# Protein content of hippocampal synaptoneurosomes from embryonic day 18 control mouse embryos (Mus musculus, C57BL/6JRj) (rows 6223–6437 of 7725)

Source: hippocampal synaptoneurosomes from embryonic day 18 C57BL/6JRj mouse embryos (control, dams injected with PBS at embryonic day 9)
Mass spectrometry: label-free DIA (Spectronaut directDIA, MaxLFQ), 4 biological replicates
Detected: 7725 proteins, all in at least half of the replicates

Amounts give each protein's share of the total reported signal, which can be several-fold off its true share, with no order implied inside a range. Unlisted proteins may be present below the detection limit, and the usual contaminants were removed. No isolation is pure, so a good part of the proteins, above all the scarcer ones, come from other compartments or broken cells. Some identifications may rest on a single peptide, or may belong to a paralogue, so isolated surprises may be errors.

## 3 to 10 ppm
Aatk – Serine/threonine-protein kinase LMTK1 [Q80YE4]	annotated in: membrane and cytoplasm
Ajm1 – Apical junction component 1 homolog [A2AJA9]	annotated in: apical cell membrane and cell projection
Akap13 – A-kinase anchor protein 13 [E9Q394]	annotated in: cytoplasm and cytosol
Aktip – AKT-interacting protein [Q64362]	annotated in: cytoplasm and cell membrane
Ankrd13c – Ankyrin repeat domain-containing protein 13C [Q3UX43]	annotated in: endoplasmic reticulum
Anxa1 – Annexin A1 [P10107]	annotated in: nucleus and cytoplasm
Arg2 – Arginase-2, mitochondrial [O08691]	annotated in: mitochondrion
Arhgef18 – Rho guanine nucleotide exchange factor 18 [Q6P9R4]	annotated in: cytoplasm and cytoskeleton
Armcx6 – Protein ARMCX6 [Q8K3A6]	annotated in: mitochondrion
Asap1 – Arf-GAP with SH3 domain, ANK repeat and PH domain-containing protein 1 [Q9QWY8]	annotated in: cytoplasm and membrane
Atg13 – Autophagy-related protein 13 [Q91YI1]	annotated in: cytoplasm and cytosol
Atg2a – Autophagy-related protein 2 homolog A [Q6P4T0]	annotated in: preautophagosomal structure membrane and lipid droplet
Atg4b – Cysteine protease ATG4B [Q8BGE6]	annotated in: cytoplasm and cytosol
B3gat1 – Galactosylgalactosylxylosylprotein 3-beta-glucuronosyltransferase 1 [Q9CW73]	annotated in: Golgi and secreted
B3gat2 – Galactosylgalactosylxylosylprotein 3-beta-glucuronosyltransferase 2 [P59270]	annotated in: Golgi
Bag4 – BAG family molecular chaperone regulator 4 [Q8CI61]	annotated in: cytoplasm
Bet1 – BET1 homolog [O35623]	annotated in: endoplasmic reticulum and Golgi
Bles03 – UPF0696 protein C11orf68 homolog [Q8VD62]
Bloc1s4 – Biogenesis of lysosome-related organelles complex 1 subunit 4 [Q8VED2]	annotated in: cytoplasm
Bnip2 – BCL2/adenovirus E1B 19 kDa protein-interacting protein 2 [O54940]	annotated in: cytoplasm and perinuclear region
Brat1 – Integrator complex assembly factor BRAT1 [Q8C3R1]	annotated in: nucleus and cytoplasm
Bysl – Bystin [O54825]	annotated in: cytoplasm and nucleus
Camk1d – Calcium/calmodulin-dependent protein kinase type 1D [Q8BW96]	annotated in: cytoplasm and nucleus
Carmil2 – Capping protein, Arp2/3 and myosin-I linker protein 2 [Q3V3V9]	annotated in: cytoplasm and cytoskeleton
Casp6 – Caspase-6 [O08738]	annotated in: cytoplasm and nucleus
Ccn1 – CCN family member 1 [P18406]	annotated in: secreted
Cdc27 – Cell division cycle protein 27 homolog [A2A6Q5]	annotated in: nucleus and cytoplasm
Cep43 – Centrosomal protein 43 [Q66JX5]	annotated in: cytoplasm and cytoskeleton
Chchd5 – Coiled-coil-helix-coiled-coil-helix domain-containing protein 5 [Q9CQP3]	annotated in: mitochondrion
Chic1 – Cysteine-rich hydrophobic domain-containing protein 1 [Q8CBW7]	annotated in: cell membrane and cytoplasmic vesicle
Cldn12 – Claudin-12 [Q9ET43]	annotated in: cell junction and tight junction
Cnot4 – CCR4-NOT transcription complex subunit 4 [Q8BT14]	annotated in: cytoplasm and nucleus
Cog3 – Conserved oligomeric Golgi complex subunit 3 [Q8CI04]	annotated in: Golgi
Col19a1 – Collagen alpha-1(XIX) chain [Q0VF58]	annotated in: secreted and extracellular space
Col2a1 – Collagen alpha-1(II) chain [P28481]	annotated in: secreted and extracellular space
Crbn – Protein cereblon [Q8C7D2]	annotated in: cytoplasm and nucleus
Creb1 – Cyclic AMP-responsive element-binding protein 1 [Q01147]	annotated in: nucleus
Crlf1 – Cytokine receptor-like factor 1 [Q9JM58]	annotated in: secreted
Crnkl1 – Crooked neck-like protein 1 [P63154]	annotated in: nucleus
Custos – Protein CUSTOS [Q3UY34]	annotated in: nucleus
Dcaf11 – DDB1- and CUL4-associated factor 11 [Q91VU6]
Dennd4b – DENN domain-containing protein 4B [Q3U1Y4]	annotated in: Golgi
Dnajb9 – DnaJ homolog subfamily B member 9 [Q9QYI6]	annotated in: endoplasmic reticulum
Dnajc8 – DnaJ homolog subfamily C member 8 [Q6NZB0]	annotated in: nucleus
Dock6 – Dedicator of cytokinesis protein 6 [Q8VDR9]	annotated in: cytoplasm and perinuclear region
Dph7 – Diphthine methyltransferase [Q9CYU6]
Dr1 – Protein Dr1 [Q91WV0]	annotated in: nucleus
Ehmt1 – Histone-lysine N-methyltransferase EHMT1 [Q5DW34]	annotated in: nucleus and chromosome
Elmo1 – Engulfment and cell motility protein 1 [Q8BPU7]	annotated in: cytoplasm and cell membrane
Enam – Enamelin [O55196]	annotated in: secreted and extracellular space
Entpd1 – Ectonucleoside triphosphate diphosphohydrolase 1 [P55772]	annotated in: membrane and caveola
Fam20c – Extracellular serine/threonine protein kinase FAM20C [Q5MJS3]	annotated in: Golgi and secreted
Fam76b – Protein FAM76B [Q80XP8]	annotated in: nucleus
Fbxo30 – F-box only protein 30 [Q8BJL1]
Fgf12 – Fibroblast growth factor 12 [P61329]	annotated in: nucleus
Folr1 – Folate receptor alpha [P35846]	annotated in: cell membrane and apical cell membrane
Frmd3 – FERM domain-containing protein 3 [Q8BHD4]	annotated in: membrane
Gabpa – GA-binding protein alpha chain [Q00422]	annotated in: nucleus
Gad1 – Glutamate decarboxylase 1 [P48318]
Gemin6 – Gem-associated protein 6 [Q9CX53]	annotated in: nucleus and nucleoplasm
Gjc1 – Gap junction gamma-1 protein [P28229]	annotated in: cell membrane and cell junction
Glcci1 – Glucocorticoid-induced transcript 1 protein [Q8K3I9]
Glra2 – Glycine receptor subunit alpha-2 [Q7TNC8]	annotated in: postsynaptic cell membrane and synapse
Gnl2 – Nucleolar GTP-binding protein 2 [Q99LH1]	annotated in: nucleus and nucleolus
Haus5 – HAUS augmin-like complex subunit 5 [Q9D786]	annotated in: cytoplasm and cytoskeleton
Hbb-bh1 – Hemoglobin subunit beta-H1 [P04444]
Heatr6 – HEAT repeat-containing protein 6 [Q6P1G0]
Hpf1 – Histone PARylation factor 1 [Q8CFE2]	annotated in: chromosome and nucleus
Hspg2 – Basement membrane-specific heparan sulfate proteoglycan core protein [Q05793]	annotated in: secreted and extracellular space
Igsf1 – Immunoglobulin superfamily member 1 [Q7TQA1]	annotated in: membrane and secreted
Ints2 – Integrator complex subunit 2 [Q80UK8]	annotated in: nucleus and cytoplasm
Ints3 – Integrator complex subunit 3 [Q7TPD0]	annotated in: nucleus and cytoplasm
Itga1 – Integrin alpha-1 [Q3V3R4]	annotated in: membrane
Itpk1 – Inositol-tetrakisphosphate 1-kinase [Q8BYN3]
Jmjd6 – Bifunctional arginine demethylase and lysyl-hydroxylase JMJD6 [Q9ERI5]	annotated in: nucleus and nucleoplasm
Kctd15 – BTB/POZ domain-containing protein KCTD15 [Q8K0E1]	annotated in: nucleus
Kctd2 – BTB/POZ domain-containing protein KCTD2 [Q8CEZ0]
Kif26a – Kinesin-like protein KIF26A [Q52KG5]	annotated in: cytoplasm and cytoskeleton
Kmt2a – Histone-lysine N-methyltransferase 2A [P55200]	annotated in: nucleus
Kpna4 – Importin subunit alpha-3 [O35343]	annotated in: cytoplasm and nucleus
Kyat1 – Kynurenine--oxoglutarate transaminase 1 [Q8BTY1]	annotated in: cytoplasm and cytosol
Larp7 – La-related protein 7 [Q05CL8]	annotated in: nucleus and nucleoplasm
Lcp1 – Plastin-2 [Q61233]	annotated in: cytoplasm and cytoskeleton
Lpcat2 – Lysophosphatidylcholine acyltransferase 2 [Q8BYI6]	annotated in: endoplasmic reticulum and Golgi
Lsm2 – U6 snRNA-associated Sm-like protein LSm2 [O35900]	annotated in: nucleus
Luzp1 – Leucine zipper protein 1 [Q8R4U7]	annotated in: cytoplasm and cytoskeleton
Mapk14 – Mitogen-activated protein kinase 14 [P47811]	annotated in: cytoplasm and nucleus
Marchf9 – E3 ubiquitin-protein ligase MARCHF9 [Q3TZ87]	annotated in: Golgi and lysosome
Mdc1 – Mediator of DNA damage checkpoint protein 1 [Q5PSV9]	annotated in: nucleus and chromosome
Mdm1 – Nuclear protein MDM1 [Q9D067]	annotated in: nucleus and cytoplasm
Mdp1 – Magnesium-dependent phosphatase 1 [Q9D967]
Med1 – Mediator of RNA polymerase II transcription subunit 1 [Q925J9]	annotated in: nucleus
Mepce – 7SK snRNA methylphosphate capping enzyme [Q8K3A9]	annotated in: nucleus
Mex3b – RNA-binding protein MEX3B [Q69Z36]	annotated in: cytoplasm and nucleus
Mfap3 – Microfibril-associated glycoprotein 3 [Q922T2]	annotated in: cell membrane
Mkrn1 – E3 ubiquitin-protein ligase makorin-1 [Q9QXP6]
Mks1 – Tectonic-like complex member MKS1 [Q5SW45]	annotated in: cytoplasm and cytoskeleton
Mmtag2 – Multiple myeloma tumor-associated protein 2 homolog [Q99LX5]
Mpeg1 – Macrophage-expressed gene 1 protein [A1L314]	annotated in: cytoplasmic vesicle membrane and cytoplasmic vesicle
Msl1 – Male-specific lethal 1 homolog [Q6PDM1]	annotated in: nucleus and nucleoplasm
Mterf4 – Transcription termination factor 4, mitochondrial [Q8BVN4]	annotated in: mitochondrion
Myh8 – Myosin-8 [P13542]	annotated in: cytoplasm and myofibril
Mzt2 – Mitotic-spindle organizing protein 2 [Q9CQ25]	annotated in: cytoplasm and cytoskeleton
Nckap1l – Nck-associated protein 1-like [Q8K1X4]	annotated in: membrane and cytoplasm
Nelfa – Negative elongation factor A [Q8BG30]	annotated in: nucleus
Ninj1 – Ninjurin-1 [O70131]	annotated in: cell membrane and synaptic cell membrane
Nol6 – Nucleolar protein 6 [Q8R5K4]	annotated in: nucleus and nucleolus
Nos3 – Nitric oxide synthase 3 [P70313]	annotated in: membrane and caveola
Nphp4 – Nephrocystin-4 [P59240]	annotated in: cytoplasm and cytoskeleton
Nprl3 – GATOR1 complex protein NPRL3 [Q8VIJ8]	annotated in: lysosome
Ntng1 – Netrin-G1 [Q8R4G0]	annotated in: cell membrane
Nup155 – Nuclear pore complex protein Nup155 [Q99P88]	annotated in: nucleus and nuclear pore complex
Nwd2 – NACHT and WD repeat domain-containing protein 2 [Q6P5U7]
Nyap2 – Neuronal tyrosine-phosphorylated phosphoinositide-3-kinase adapter 2 [Q8BM65]
Otud7a – OTU domain-containing protein 7A [Q8R554]	annotated in: cytoplasm and nucleus
P2rx4 – P2X purinoceptor 4 [Q9JJX6]	annotated in: cell membrane and lysosome
Pan3 – PAN2-PAN3 deadenylation complex subunit Pan3 [Q640Q5]	annotated in: cytoplasm and p-body
Pcbd1 – Pterin-4-alpha-carbinolamine dehydratase [P61458]	annotated in: cytoplasm and nucleus
Pde6d – Retinal rod rhodopsin-sensitive cGMP 3',5'-cyclic phosphodiesterase subunit delta [O55057]	annotated in: cytoplasm and cytosol
Pde9a – High affinity cGMP-specific 3',5'-cyclic phosphodiesterase 9A [O70628]	annotated in: cell projection and ruffle membrane
Pex39 – Peroxisomal biogenesis factor 39 [Q9D727]	annotated in: peroxisome
Phf12 – PHD finger protein 12 [Q5SPL2]	annotated in: nucleus
Phf14 – PHD finger protein 14 [Q9D4H9]	annotated in: nucleus and chromosome
Pias2 – E3 SUMO-protein ligase PIAS2 [Q8C5D8]	annotated in: nucleus and pml body
Pigq – Phosphatidylinositol N-acetylglucosaminyltransferase subunit Q [Q9QYT7]	annotated in: membrane
Pkia – cAMP-dependent protein kinase inhibitor alpha [P63248]
Pla2g12a – Group XIIA secretory phospholipase A2 [Q9EPR2]	annotated in: secreted and cytoplasm
Plekhm2 – Pleckstrin homology domain-containing family M member 2 [Q80TQ5]	annotated in: cytoplasm and lysosome
Plpp1 – Phospholipid phosphatase 1 [Q61469]	annotated in: cell membrane and apical cell membrane
Plpp6 – Polyisoprenoid diphosphate/phosphate phosphohydrolase PLPP6 [Q9D4F2]	annotated in: endoplasmic reticulum and nucleus
Polr1b – DNA-directed RNA polymerase I subunit RPA2 [P70700]	annotated in: nucleus and nucleolus
Polr2g – DNA-directed RNA polymerase II subunit RPB7 [P62488]	annotated in: nucleus
Ppcdc – Phosphopantothenoylcysteine decarboxylase [Q8BZB2]
Prdm10 – PR domain zinc finger protein 10 [Q3UTQ7]	annotated in: nucleus
Prickle1 – Prickle-like protein 1 [Q3U5C7]	annotated in: nucleus and cytoplasm
Prr12 – Proline-rich protein 12 [E9PYL2]	annotated in: nucleus and postsynaptic density
Prrt4 – Proline-rich transmembrane protein 4 [B2RU40]	annotated in: membrane
Ptov1 – Prostate tumor-overexpressed gene 1 protein homolog [Q91VU8]	annotated in: cytoplasm and nucleus
Pus7 – Pseudouridylate synthase 7 homolog [Q91VU7]	annotated in: nucleus
Q8C5K5 – Uncharacterized protein CXorf38 homolog
Q922C1 – Uncharacterized protein C19orf44 homolog
Q99KU6 – Bombesin receptor-activated protein C6orf89 homolog	annotated in: Golgi and cytoplasm
R3hcc1 – R3H and coiled-coil domain-containing protein 1 [Q8BSI6]
Rbp1 – Retinol-binding protein 1 [Q00915]	annotated in: cytoplasm and lipid droplet
Rcor2 – REST corepressor 2 [Q8C796]	annotated in: nucleus
Recql – ATP-dependent DNA helicase Q1 [Q9Z129]	annotated in: nucleus
Rimklb – Beta-citrylglutamate synthase B [Q80WS1]	annotated in: cytoplasm
Rmdn2 – Regulator of microtubule dynamics protein 2 [Q8BSE0]	annotated in: membrane and cytoplasm
Rnf180 – E3 ubiquitin-protein ligase RNF180 [Q3U827]	annotated in: endoplasmic reticulum and nucleus
Rnf187 – E3 ubiquitin-protein ligase RNF187 [Q8BFX1]	annotated in: cytoplasm and nucleus
Rnf19b – E3 ubiquitin-protein ligase RNF19B [A2A7Q9]	annotated in: cytoplasmic granule membrane and endoplasmic reticulum
rp9 – Retinitis pigmentosa 9 protein homolog [P97762]	annotated in: nucleus
Rpp25l – Ribonuclease P protein subunit p25-like protein [Q99JH1]	annotated in: nucleus
Rps15 – Small ribosomal subunit protein uS19 [P62843]	annotated in: cytoplasm
Rrn3 – RNA polymerase I-specific transcription initiation factor RRN3 [B2RS91]	annotated in: nucleus and nucleolus
Rrp8 – Ribosomal RNA-processing protein 8 [Q9DB85]	annotated in: nucleus and nucleolus
Rsbn1 – Lysine-specific demethylase 9 [Q80T69]	annotated in: nucleus
Scd4 – Stearoyl-CoA desaturase 4 [Q6T707]	annotated in: endoplasmic reticulum and microsome membrane
Scube3 – Signal peptide, CUB and EGF-like domain-containing protein 3 [Q66PY1]	annotated in: secreted and cell surface
Sema6b – Semaphorin-6B [O54951]	annotated in: cell membrane
Serhl – Serine hydrolase-like protein [Q9EPB5]	annotated in: cytoplasm and perinuclear region
Sf3b5 – Splicing factor 3B subunit 5 [Q923D4]	annotated in: nucleus
Sf3b6 – Splicing factor 3B subunit 6 [P59708]	annotated in: nucleus
Slc18a2 – Synaptic vesicular amine transporter [Q8BRU6]	annotated in: cytoplasmic vesicle and secretory vesicle
Slc22a15 – Solute carrier family 22 member 15 [Q504N2]	annotated in: cell membrane
Slc26a7 – Anion exchange transporter [Q8R2Z3]	annotated in: basolateral cell membrane and recycling endosome membrane
Slc44a5 – Choline transporter-like protein 5 [Q5RJI2]	annotated in: cell membrane
Slx4 – Structure-specific endonuclease subunit SLX4 [Q6P1D7]	annotated in: nucleus
Smarcc1 – SWI/SNF complex subunit SMARCC1 [P97496]	annotated in: nucleus and cytoplasm
Sncaip – Synphilin-1 [Q99ME3]
Snx10 – Sorting nexin-10 [Q9CWT3]	annotated in: cytoplasm and endosome membrane
Snx19 – Sorting nexin-19 [Q6P4T1]	annotated in: early endosome membrane and cytoplasmic vesicle membrane
Sos2 – Son of sevenless homolog 2 [Q02384]
Srrm1 – Serine/arginine repetitive matrix protein 1 [Q52KI8]	annotated in: nucleus
St3gal4 – CMP-N-acetylneuraminate-beta-galactosamide-alpha-2,3-sialyltransferase 4 [Q91Y74]	annotated in: Golgi
St6gal1 – Beta-galactoside alpha-2,6-sialyltransferase 1 [Q64685]	annotated in: Golgi and secreted
Stx2 – Syntaxin-2 [Q00262]	annotated in: membrane
Tbc1d9 – TBC1 domain family member 9 [Q3UYK3]
Tcf4 – Transcription factor 4 [Q60722]	annotated in: nucleus
Tex10 – Testis-expressed protein 10 [Q3URQ0]	annotated in: nucleus and nucleolus
Thoc3 – THO complex subunit 3 [Q8VE80]	annotated in: nucleus
Tm2d1 – TM2 domain-containing protein 1 [Q99MB3]	annotated in: membrane
Tma16 – Translation machinery-associated protein 16 [Q9CR02]	annotated in: nucleus
Tmem141 – Transmembrane protein 141 [A2AJB2]	annotated in: membrane
Tmem176b – Transmembrane protein 176B [Q9R1Q6]	annotated in: nucleus
Tmem248 – Transmembrane protein 248 [Q3TBN1]	annotated in: membrane
Tmem263 – Transmembrane protein 263 [Q9DAM7]	annotated in: membrane
Tmem42 – Transmembrane protein 42 [Q9CR22]	annotated in: membrane
Tmem97 – Sigma intracellular receptor 2 [Q8VD00]	annotated in: rough endoplasmic reticulum membrane and nucleus
Tmub2 – Transmembrane and ubiquitin-like domain-containing protein 2 [Q3V209]	annotated in: membrane
Tnr – Tenascin-R [Q8BYI9]	annotated in: secreted and extracellular space
Traf4 – TNF receptor-associated factor 4 [Q61382]	annotated in: cytoplasm and nucleus
Trappc6a – Trafficking protein particle complex subunit 6A [Q78XR0]	annotated in: Golgi and endoplasmic reticulum
Trim59 – Tripartite motif-containing protein 59 [Q922Y2]	annotated in: endoplasmic reticulum
Trmt11 – tRNA (guanine(10)-N(2))-methyltransferase TRMT11 [Q9CWH5]	annotated in: cytoplasm
Trub2 – Pseudouridylate synthase TRUB2, mitochondrial [Q91WG3]	annotated in: mitochondrion
Tsku – Tsukushi [Q8CBR6]	annotated in: secreted
Tspan15 – Tetraspanin-15 [F7BWT7]	annotated in: cell membrane and late endosome membrane
Ttc39b – Tetratricopeptide repeat protein 39B [Q8BYY4]
Tulp4 – Tubby-related protein 4 [Q9JIL5]	annotated in: cytoplasm
Ube3b – Ubiquitin-protein ligase E3B [Q9ES34]	annotated in: postsynaptic density
Unc93b1 – Protein unc-93 homolog B1 [Q8VCW4]	annotated in: endoplasmic reticulum and endosome
Vwa5a – von Willebrand factor A domain-containing protein 5A [Q99KC8]
Wdfy2 – WD repeat and FYVE domain-containing protein 2 [Q8BUB4]	annotated in: endosome and early endosome
Wdr12 – Ribosome biogenesis protein WDR12 [Q9JJA4]	annotated in: nucleus and nucleolus
Wdr70 – WD repeat-containing protein 70 [Q3TWF6]
Wscd1 – Sialate:O-sulfotransferase 1 [Q80XH4]	annotated in: Golgi
Xpo6 – Exportin-6 [Q924Z6]	annotated in: nucleus and cytoplasm
Yrdc – Threonylcarbamoyl-AMP synthase [Q3U5F4]	annotated in: cytoplasm and mitochondrion
Zdbf2 – DBF4-type zinc finger-containing protein 2 homolog [Q5SS00]
Zdhhc4 – Palmitoyltransferase ZDHHC4 [Q9D6H5]	annotated in: endoplasmic reticulum and Golgi
Zfp37 – Zinc finger protein 37 [P17141]	annotated in: nucleus
Znf346 – Zinc finger protein 346 [Q9R0B7]	annotated in: nucleus and nucleolus
Znf385a – Zinc finger protein 385A [Q8VD12]	annotated in: cytoplasm and nucleus
Znf638 – Zinc finger protein 638 [Q61464]	annotated in: nucleus